## Beta-mannosyltransferase 1 (BMT1) in Candida albicans [Q5ADQ9]

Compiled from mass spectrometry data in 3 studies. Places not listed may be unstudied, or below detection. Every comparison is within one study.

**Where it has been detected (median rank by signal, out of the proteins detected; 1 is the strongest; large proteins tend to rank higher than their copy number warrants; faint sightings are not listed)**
* bone marrow-derived macrophages (Mus musculus with Candida albicans); no. 2600 of 9300 (1 study)
* cultured cells; no. 2100 of 3800 (2 studies, 1900 to 2300)

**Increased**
* Lee medium vs YNB minimal medium, in Candida albicans SC5314 cells: 3.6-fold (n=4)